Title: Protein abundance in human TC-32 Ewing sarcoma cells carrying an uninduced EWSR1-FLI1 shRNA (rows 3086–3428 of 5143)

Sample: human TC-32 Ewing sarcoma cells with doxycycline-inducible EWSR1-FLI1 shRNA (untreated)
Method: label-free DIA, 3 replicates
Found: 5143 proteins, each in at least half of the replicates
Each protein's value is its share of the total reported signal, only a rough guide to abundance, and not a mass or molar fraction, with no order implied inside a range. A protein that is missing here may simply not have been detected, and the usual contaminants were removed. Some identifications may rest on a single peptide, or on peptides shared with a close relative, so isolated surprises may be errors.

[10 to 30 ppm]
AAMP, Angio-associated migratory cell protein
ABHD14B, Putative protein-lysine deacylase ABHD14B
ABRAXAS2, BRISC complex subunit Abraxas 2
ACSF2, Medium-chain acyl-CoA ligase ACSF2, mitochondrial
ACSL4, Long-chain-fatty-acid--CoA ligase 4
ADAM9, Disintegrin and metalloproteinase domain-containing protein 9
AGFG1, Arf-GAP domain and FG repeat-containing protein 1
AGPAT3, 1-acyl-sn-glycerol-3-phosphate acyltransferase gamma
AGPAT5, 1-acyl-sn-glycerol-3-phosphate acyltransferase epsilon
AHCYL1, S-adenosylhomocysteine hydrolase-like protein 1
AKAP1, A-kinase anchor protein 1, mitochondrial
ALCAM, CD166 antigen
ALG1, Chitobiosyldiphosphodolichol beta-mannosyltransferase
ANKS1A, Ankyrin repeat and SAM domain-containing protein 1A
ARFGEF1, Brefeldin A-inhibited guanine nucleotide-exchange protein 1
ARHGAP30, Rho GTPase-activating protein 30
ASF1A, Histone chaperone ASF1A
ASPSCR1, Tether containing UBX domain for GLUT4
ATAD1, Outer mitochondrial transmembrane helix translocase
ATE1, Arginyl-tRNA--protein transferase 1
ATG5, Autophagy protein 5
ATP2B1, Plasma membrane calcium-transporting ATPase 1
ATP4A, Potassium-transporting ATPase alpha chain 1
ATP6V0A1, V-type proton ATPase 116 kDa subunit a 1
ATP6V1F, V-type proton ATPase subunit F
BANF1, Barrier-to-autointegration factor
BAZ1A, Bromodomain adjacent to zinc finger domain protein 1A
BCKDHA, 2-oxoisovalerate dehydrogenase subunit alpha, mitochondrial
BCL11B, B-cell lymphoma/leukemia 11B
BRD4, Bromodomain-containing protein 4
BUD31, Protein BUD31 homolog
C8orf82, UPF0598 protein C8orf82
CACUL1, CDK2-associated and cullin domain-containing protein 1
CAND2, Cullin-associated NEDD8-dissociated protein 2
CARD11, Caspase recruitment domain-containing protein 11
CARMIL2, Capping protein, Arp2/3 and myosin-I linker protein 2
CAV2, Caveolin-2
CBL, E3 ubiquitin-protein ligase CBL
CC2D1A, Coiled-coil and C2 domain-containing protein 1A
CCDC22, Coiled-coil domain-containing protein 22
CCDC9, Coiled-coil domain-containing protein 9
CD2AP, CD2-associated protein
CD46, Membrane cofactor protein
CDH11, Cadherin-11
CEP131, Centrosomal protein of 131 kDa
CEP97, Centrosomal protein of 97 kDa
CFAP20, Cilia- and flagella-associated protein 20
CHAF1B, Chromatin assembly factor 1 subunit B
CHD1, Chromodomain-helicase-DNA-binding protein 1
CHD8, Chromodomain-helicase-DNA-binding protein 8
CHMP3, Charged multivesicular body protein 3
CHP1, Calcineurin B homologous protein 1
CIAO1, Probable cytosolic iron-sulfur protein assembly protein CIAO1
CMSS1, Protein CMSS1
CNOT11, CCR4-NOT transcription complex subunit 11
CNOT9, CCR4-NOT transcription complex subunit 9
COIL, Coilin
COMMD8, COMM domain-containing protein 8
COMTD1, Catechol O-methyltransferase domain-containing protein 1
COTL1, Coactosin-like protein
COX20, Cytochrome c oxidase assembly protein COX20, mitochondrial
COX5A, Cytochrome c oxidase subunit 5A, mitochondrial
CPQ, Carboxypeptidase Q
CRLF3, Cytokine receptor-like factor 3
CRYZL1, Quinone oxidoreductase-like protein 1
CSNK1A1, Casein kinase I isoform alpha
CSRP3, Cysteine and glycine-rich protein 3
DCAF13, DDB1- and CUL4-associated factor 13
DCTN3, Dynactin subunit 3
DCUN1D1, DCN1-like protein 1
DDX3Y, ATP-dependent RNA helicase DDX3Y
DDX52, Probable ATP-dependent RNA helicase DDX52
DEGS1, Sphingolipid delta(4)-desaturase DES1
DICER1, Endoribonuclease Dicer
DNAAF10, Dynein axonemal assembly factor 10
DNAJB6, DnaJ homolog subfamily B member 6
DPF2, Zinc finger protein ubi-d4
DRG2, Developmentally-regulated GTP-binding protein 2
EBP, 3-beta-hydroxysteroid-Delta(8),Delta(7)-isomerase
EED, Polycomb protein EED
EFL1, Elongation factor-like GTPase 1
EI24, Etoposide-induced protein 2.4 homolog
ELMOD2, ELMO domain-containing protein 2
ELOVL1, Very long chain fatty acid elongase 1
ELP4, Elongator complex protein 4
EMC3, ER membrane protein complex subunit 3
EPHB1, Ephrin type-B receptor 1
ERG28, Ergosterol biosynthetic protein 28 homolog
ERI3, ERI1 exoribonuclease 3
ESCO2, N-acetyltransferase ESCO2
ESF1, ESF1 homolog
ESRP2, Epithelial splicing regulatory protein 2
EXOC8, Exocyst complex component 8
EYA3, Protein phosphatase EYA3
FAM114A2, Protein FAM114A2
FAM171A2, Protein FAM171A2
FAM3C, Protein FAM3C
FBXO28, F-box only protein 28
FKBP5, Peptidyl-prolyl cis-trans isomerase FKBP5
FLT1, Vascular endothelial growth factor receptor 1
FMNL3, Formin-like protein 3
FN3KRP, Ketosamine-3-kinase
FRYL, Protein furry homolog-like
GAPDHS, Glyceraldehyde-3-phosphate dehydrogenase, testis-specific
GCLM, Glutamate--cysteine ligase regulatory subunit
GDPD5, Glycerophosphodiester phosphodiesterase domain-containing protein 5
GID8, Glucose-induced degradation protein 8 homolog
GNPDA2, Glucosamine-6-phosphate deaminase 2
GOLPH3, Golgi phosphoprotein 3
GPX1, Glutathione peroxidase 1
GPX7, Glutathione peroxidase 7
GREM1, Gremlin-1
GSTT1, Glutathione S-transferase theta-1
GTF2E2, Transcription initiation factor IIE subunit beta
GUSB, Beta-glucuronidase
GYG1, Glycogenin-1
HAGH, Hydroxyacylglutathione hydrolase, mitochondrial
HEATR3, HEAT repeat-containing protein 3
HIKESHI, Protein Hikeshi
HMGCL, Hydroxymethylglutaryl-CoA lyase, mitochondrial
HMGN5, High mobility group nucleosome-binding domain-containing protein 5
HSD17B7, 3-keto-steroid reductase/17-beta-hydroxysteroid dehydrogenase 7
HYPK, Huntingtin-interacting protein K
IBA57, Iron-sulfur cluster assembly factor IBA57, mitochondrial
ICAM1, Intercellular adhesion molecule 1
IRF6, Interferon regulatory factor 6
ITGA5, Integrin alpha-5
IWS1, Protein IWS1 homolog
JPH1, Junctophilin-1
L3HYPDH, Trans-3-hydroxy-L-proline dehydratase
L3MBTL3, Lethal(3)malignant brain tumor-like protein 3
LAMA2, Laminin subunit alpha-2
LAMTOR1, Ragulator complex protein LAMTOR1
LARS2, Leucine--tRNA ligase, mitochondrial
LIG3, DNA ligase 3
LMAN2L, VIP36-like protein
LMF2, Lipase maturation factor 2
LRPAP1, Alpha-2-macroglobulin receptor-associated protein
LXN, Latexin
MACROD1, ADP-ribose glycohydrolase MACROD1
MAP2K3, Dual specificity mitogen-activated protein kinase kinase 3
MAP2K6, Dual specificity mitogen-activated protein kinase kinase 6
MAP3K7, Mitogen-activated protein kinase kinase kinase 7
MARF1, Meiosis regulator and mRNA stability factor 1
MIEN1, Migration and invasion enhancer 1
MIPEP, Mitochondrial intermediate peptidase
MMP14, Matrix metalloproteinase-14
MON2, Protein MON2 homolog
MORC3, MORC family CW-type zinc finger protein 3
MPZL1, Myelin protein zero-like protein 1
MRM3, rRNA methyltransferase 3, mitochondrial
MRPL18, Large ribosomal subunit protein uL18m
MRPL20, Large ribosomal subunit protein bL20m
MRPL27, Large ribosomal subunit protein bL27m
MRPL30, Large ribosomal subunit protein uL30m
MRPL33, Large ribosomal subunit protein bL33m
MRPL48, Large ribosomal subunit protein mL48
MRPS15, Small ribosomal subunit protein uS15m
MRPS16, Small ribosomal subunit protein bS16m
MRPS17, Small ribosomal subunit protein uS17m
MRPS6, Small ribosomal subunit protein bS6m
MSMO1, Methylsterol monooxygenase 1
MSRA, Mitochondrial peptide methionine sulfoxide reductase
MT-ATP6, ATP synthase F(0) complex subunit a
MT-ND1, NADH-ubiquinone oxidoreductase chain 1
MT-ND5, NADH-ubiquinone oxidoreductase chain 5
MTCH1, Mitochondrial carrier homolog 1
MYADM, Myeloid-associated differentiation marker
MYD88, Myeloid differentiation primary response protein MyD88
MYO10, Unconventional myosin-X
MYO1A, Unconventional myosin-Ia
MYO5C, Unconventional myosin-Vc
NAGA, Alpha-N-acetylgalactosaminidase
NCBP2, Nuclear cap-binding protein subunit 2
NDUFA6, NADH dehydrogenase [ubiquinone] 1 alpha subcomplex subunit 6
NDUFB3, NADH dehydrogenase [ubiquinone] 1 beta subcomplex subunit 3
NDUFS4, NADH dehydrogenase [ubiquinone] iron-sulfur protein 4, mitochondrial
NEDD8, Ubiquitin-like protein NEDD8
NEU2, Sialidase-2
NFIC, Nuclear factor 1 C-type
NGFR, Tumor necrosis factor receptor superfamily member 16
NHEJ1, Non-homologous end-joining factor 1
NKRF, NF-kappa-B-repressing factor
NOC3L, Nucleolar complex protein 3 homolog
NOL10, Nucleolar protein 10
NOP10, H/ACA ribonucleoprotein complex subunit 3
NOP16, Nucleolar protein 16
NOP53, Ribosome biogenesis protein NOP53
NOP9, Nucleolar protein 9
NSD3, Histone-lysine N-methyltransferase NSD3
NUDT3, Diphosphoinositol polyphosphate phosphohydrolase 1
NUF2, Kinetochore protein Nuf2
OCRL, Inositol polyphosphate 5-phosphatase OCRL
OGFOD1, Prolyl 3-hydroxylase OGFOD1
OSBP2, Oxysterol-binding protein 2
PAK4, Serine/threonine-protein kinase PAK 4
PCGF3, Polycomb group RING finger protein 3
PDXP, Chronophin
PEX11B, Peroxisomal membrane protein 11B
PEX6, Peroxisomal ATPase PEX6
PFKFB3, 6-phosphofructo-2-kinase/fructose-2,6-bisphosphatase 3
PHC2, Polyhomeotic-like protein 2
PHF14, PHD finger protein 14
PHF5A, PHD finger-like domain-containing protein 5A
PI4K2A, Phosphatidylinositol 4-kinase type 2-alpha
PI4KA, Phosphatidylinositol 4-kinase alpha
PI4KB, Phosphatidylinositol 4-kinase beta
PIGK, GPI-anchor transamidase
PIGU, GPI-anchor transamidase component PIGU
PIH1D1, PIH1 domain-containing protein 1
PIK3CD, Phosphatidylinositol 4,5-bisphosphate 3-kinase catalytic subunit delta isoform
PIK3R4, Phosphoinositide 3-kinase regulatory subunit 4
PLEKHA2, Pleckstrin homology domain-containing family A member 2
PLK1, Serine/threonine-protein kinase PLK1
PLXDC1, Plexin domain-containing protein 1
POLD3, DNA polymerase delta subunit 3
POLR1E, DNA-directed RNA polymerase I subunit RPA49
POLR2G, DNA-directed RNA polymerase II subunit RPB7
POLR3B, DNA-directed RNA polymerase III subunit RPC2
PPAT, Amidophosphoribosyltransferase
PPIE, Peptidyl-prolyl cis-trans isomerase E
PPM1A, Protein phosphatase 1A
PPP1R18, Phostensin
PPP2CA, Serine/threonine-protein phosphatase 2A catalytic subunit alpha isoform
PPP3CA, Protein phosphatase 3 catalytic subunit alpha
PRAF2, PRA1 family protein 2
PRIM2, DNA primase large subunit
PRKACB, cAMP-dependent protein kinase catalytic subunit beta
PRKD2, Serine/threonine-protein kinase D2
PRND, Prion-like protein doppel
PROX1, Prospero homeobox protein 1
PSMG1, Proteasome assembly chaperone 1
PTPRA, Receptor-type tyrosine-protein phosphatase alpha
PYGM, Glycogen phosphorylase, muscle form
QSOX1, Sulfhydryl oxidase 1
RAB8A, Ras-related protein Rab-8A
RAB9A, Ras-related protein Rab-9A
RABAC1, Prenylated Rab acceptor protein 1
RALBP1, RalA-binding protein 1
RAP1B, Ras-related protein Rap-1b
RELCH, RAB11-binding protein RELCH
RETSAT, All-trans-retinol 13,14-reductase
REXO2, Oligoribonuclease, mitochondrial
RHOC, Rho-related GTP-binding protein RhoC
RIOX1, Ribosomal oxygenase 1
RNF114, E3 ubiquitin-protein ligase RNF114
RPL26L1, Ribosomal protein uL24-like
RPL36A, Large ribosomal subunit protein eL42
RPS6KB1, Ribosomal protein S6 kinase beta-1
RSF1, Remodeling and spacing factor 1
RSRC2, Arginine/serine-rich coiled-coil protein 2
S100A11, Protein S100-A11
SAMD1, Sterile alpha motif domain-containing protein 1
SAMHD1, Deoxynucleoside triphosphate triphosphohydrolase SAMHD1
SAP30BP, SAP30-binding protein
SARM1, NAD(+) hydrolase SARM1
SCLY, Selenocysteine lyase
SCO1, Protein SCO1 homolog, mitochondrial
SDE2, Splicing regulator SDE2
SEC24A, Protein transport protein Sec24A
SEC62, Translocation protein SEC62
SERPINA5, Plasma serine protease inhibitor
SH3GLB2, Endophilin-B2
SLC35B2, Adenosine 3'-phospho 5'-phosphosulfate transporter 1
SLC38A2, Sodium-coupled neutral amino acid symporter 2
SLC5A6, Sodium-dependent multivitamin transporter
SLFN5, Schlafen family member 5
SMAD4, Mothers against decapentaplegic homolog 4
SMARCD2, SWI/SNF-related matrix-associated actin-dependent regulator of chromatin subfamily D member 2
SMG1, Serine/threonine-protein kinase SMG1
SMG8, Nonsense-mediated mRNA decay factor SMG8
SMNDC1, Survival of motor neuron-related-splicing factor 30
SMTN, Smoothelin
SNAP29, Synaptosomal-associated protein 29
SNRPB, Small nuclear ribonucleoprotein-associated proteins B and B'
SNX17, Sorting nexin-17
SPATS2, Spermatogenesis-associated serine-rich protein 2
SPC25, Kinetochore protein Spc25
SPG21, Maspardin
SPTBN5, Spectrin beta chain, non-erythrocytic 5
SQSTM1, Sequestosome-1
STAM, Signal transducing adapter molecule 1
STIM1, Stromal interaction molecule 1
STK39, STE20/SPS1-related proline-alanine-rich protein kinase
STRIP1, Striatin-interacting protein 1
STRN3, Striatin-3
STX4, Syntaxin-4
STX8, Syntaxin-8
SUFU, Suppressor of fused homolog
SUPV3L1, ATP-dependent RNA helicase SUPV3L1, mitochondrial
TAB1, TGF-beta-activated kinase 1 and MAP3K7-binding protein 1
TAF5, Transcription initiation factor TFIID subunit 5
TAF6, Transcription initiation factor TFIID subunit 6
TAF6L, TAF6-like RNA polymerase II p300/CBP-associated factor-associated factor 65 kDa subunit 6L
TBK1, Serine/threonine-protein kinase TBK1
TBL1X, F-box-like/WD repeat-containing protein TBL1X
TCF12, Transcription factor 12
TERF2IP, Telomeric repeat-binding factor 2-interacting protein 1
THEM6, Protein THEM6
THUMPD3, tRNA (guanine(6)-N(2))-methyltransferase THUMP3
THYN1, Thymocyte nuclear protein 1
TMA16, Translation machinery-associated protein 16
TMCO1, Calcium load-activated calcium channel
TMEM160, Transmembrane protein 160
TMEM245, Transmembrane protein 245
TMEM63A, Mechanosensitive cation channel TMEM63A
TMEM87A, Transmembrane protein 87A
TMUB1, Transmembrane and ubiquitin-like domain-containing protein 1
TPBG, Trophoblast glycoprotein
TPD52L1, Tumor protein D53
TPX2, Targeting protein for Xklp2
TRAPPC1, Trafficking protein particle complex subunit 1
TRAPPC8, Trafficking protein particle complex subunit 8
TRIM23, E3 ubiquitin-protein ligase TRIM23
TRIM58, E3 ubiquitin-protein ligase TRIM58
TRIR, Telomerase RNA component interacting RNase
TRMT2B, tRNA (uracil-5-)-methyltransferase homolog B
TRNT1, CCA tRNA nucleotidyltransferase 1, mitochondrial
TSEN34, tRNA-splicing endonuclease subunit Sen34
TUT4, Terminal uridylyltransferase 4
TXNDC17, Thioredoxin domain-containing protein 17
UBA52, Ubiquitin-ribosomal protein eL40 fusion protein
UBE2G1, Ubiquitin-conjugating enzyme E2 G1
UBE2Q1, Ubiquitin-conjugating enzyme E2 Q1
UBE2R2, Ubiquitin-conjugating enzyme E2 R2
UBE3C, Ubiquitin-protein ligase E3C
UPF2, Regulator of nonsense transcripts 2
UQCR10, Cytochrome b-c1 complex subunit 9
URB2, Unhealthy ribosome biogenesis protein 2 homolog
USP19, Ubiquitin carboxyl-terminal hydrolase 19
UTP18, U3 small nucleolar RNA-associated protein 18 homolog
VMP1, Vacuole membrane protein 1
VPS11, Vacuolar protein sorting-associated protein 11 homolog
VPS25, Vacuolar protein-sorting-associated protein 25
VPS53, Vacuolar protein sorting-associated protein 53 homolog
WDR6, tRNA (34-2'-O)-methyltransferase regulator WDR6
XPNPEP3, Xaa-Pro aminopeptidase 3
YAP1, Transcriptional coactivator YAP1
YARS2, Tyrosine--tRNA ligase, mitochondrial
ZBTB11, Zinc finger and BTB domain-containing protein 11
ZC3H7B, Zinc finger CCCH domain-containing protein 7B
ZMYM2, Zinc finger MYM-type protein 2
ZNF444, Zinc finger protein 444